# Sus scrofa ALKBH5 – RNA demethylase ALKBH5

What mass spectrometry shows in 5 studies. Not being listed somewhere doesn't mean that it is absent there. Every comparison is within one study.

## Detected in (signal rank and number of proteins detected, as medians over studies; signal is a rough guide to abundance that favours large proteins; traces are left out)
pancreatic ductal organoids; no. 2700 of 8300 (1 study)
pituitary gland; no. 3000 of 6400 (1 study)
pancreas; no. 3300 of 6500 (2 studies, 3200 to 3400)

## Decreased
6 months vs 0 months old, large-body Lijiang pigs — longissimus dorsi muscle of large-body Lijiang pigs — 2x (n=3)
6 months vs 0 months old, small-body Lijiang pigs — longissimus dorsi muscle of small-body Lijiang pigs — 1.6x (n=3)